## SSB2 – Ribosome-associated molecular chaperone SSB2, Saccharomyces cerevisiae

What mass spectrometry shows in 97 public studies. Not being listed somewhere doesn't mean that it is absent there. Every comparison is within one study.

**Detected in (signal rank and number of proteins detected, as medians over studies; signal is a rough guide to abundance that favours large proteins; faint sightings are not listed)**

  colonies; no. 29 of 2500 (1 study)
  yeast bread (Triticum aestivum with Saccharomyces cerevisiae); no. 100 of 1400 (1 study)
  cultured cells; no. 170 of 2500 (83 studies, middle half 24 to 450)

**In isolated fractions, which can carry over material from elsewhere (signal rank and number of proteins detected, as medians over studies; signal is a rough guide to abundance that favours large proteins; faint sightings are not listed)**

  cultured cells, polysome fraction F2 (disomes); no. 58 of 920 (1 study)
  cultured cells, polysome fraction F3; no. 56 of 840 (1 study)
  cultured cells, polysome fraction F4; no. 56 of 810 (1 study)
  cultured cells, heavy polysome fraction F5; no. 53 of 680 (1 study)
  cultured cells, 78,000 g pellet; no. 120 of 2800 (1 study)
  cultured cells, 24,000 g pellet; no. 150 of 3400 (1 study)
  cultured cells, 12,000 g pellet; no. 160 of 3600 (1 study)
  cultured cells, vacuolar membrane; no. 140 of 2600 (1 study)
  cultured cells, cytosol; no. 140 of 2600 (1 study)
  cultured cells, soluble fraction; no. 140 of 2200 (4 studies, 8 to 460)
  cultured cells, monosome fraction F1; no. 95 of 1000 (1 study)
  cultured cells, 6,000 g pellet; no. 200 of 4000 (1 study)
  cultured cells, 1,000 g pellet; no. 200 of 3900 (1 study)
  cultured cells, insoluble fraction; no. 220 of 3000 (2 studies, 9 to 440)
  cultured cells, 3,000 g pellet; no. 260 of 3900 (1 study)
  cultured cells, mitochondria; no. 240 of 2800 (3 studies, 62 to 850)
  cultured cells, size-exclusion fraction 6 (high molecular weight); no. 120 of 580 (1 study)
  cultured cells, size-exclusion fraction 5 (high molecular weight); no. 120 of 610 (1 study)
  cultured cells, vacuoles; no. 290 of 2000 (1 study)
  cultured cells, pellet fraction (high molecular weight complexes); no. 220 of 830 (1 study)
  cultured cells, nucleus; no. 470 of 3400 (2 studies, 67 to 880)

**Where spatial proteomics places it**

  cytosol; yeast cells

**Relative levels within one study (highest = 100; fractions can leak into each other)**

  fractions of cultured cells: 78,000 g pellet 100, cytosol 88, 24,000 g pellet 59, 12,000 g pellet 46, down to 3,000 g pellet 34

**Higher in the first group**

  0.45 mM H2O2 (15 min) vs untreated, monosome fraction, in sucrose gradient fractions of formaldehyde-crosslinked cytoplasmic extracts from Saccharomyces cerevisiae BY4741 cells: 1.6-fold (n=4)

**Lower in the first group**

  tunicamycin (4 h) vs untreated, in wild-type Saccharomyces cerevisiae cells grown in SCD medium: 2-fold (n=4)
  37 °C for 30 min then recovery at 25 °C vs 25 °C, in soluble fraction of Saccharomyces cerevisiae cultures: 1.5-fold (n=3)
  42 °C for 30 min then recovery at 25 °C vs 25 °C, in soluble fraction of Saccharomyces cerevisiae cultures: 1.5-fold (n=3)
  ups1Δ vs wild type, in Saccharomyces cerevisiae cells grown in synthetic complete glucose medium: 1.6-fold (n=4)
  Hsf1 depletion with Msn2/Msn4 deletion vs wild type, at 37 °C for 60 min, in Saccharomyces cerevisiae cells: 2.2-fold (n=3)
  ethanol vs glucose as carbon source, wild type, in Saccharomyces cerevisiae cells: 2.1-fold (n=4)

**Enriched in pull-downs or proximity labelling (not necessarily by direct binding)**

  His-Hsc82 pull-down vs untagged strain pull-down, in cobalt-affinity pull-downs from UV-irradiated Saccharomyces cerevisiae W303 cells: 4.7-fold (n=3)
  Stm1 pull-down vs GFP control pull-down, in anti-c-Myc pull-downs from Saccharomyces cerevisiae cells treated with cycloheximide: 2.4-fold (n=3)
  Stm1 deltaIDR pull-down vs GFP control pull-down, in anti-c-Myc pull-downs from Saccharomyces cerevisiae cells treated with cycloheximide: 3.1-fold (n=3)
  Tom6 Pfa trap-peptide pull-down vs cysteine-blocked control beads, in pull-downs with peptide-coupled SulfoLink beads from cytosolic fractions of Saccharomyces cerevisiae grown on glycerol medium: 4.1-fold (n=3)

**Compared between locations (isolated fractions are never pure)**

  pellet vs supernatant fraction, unstressed, in high-speed sedimentation fractions of cross-linked lysate of Saccharomyces cerevisiae cells expressing Myc-tagged Tpk3: 1.6-fold higher (n=3)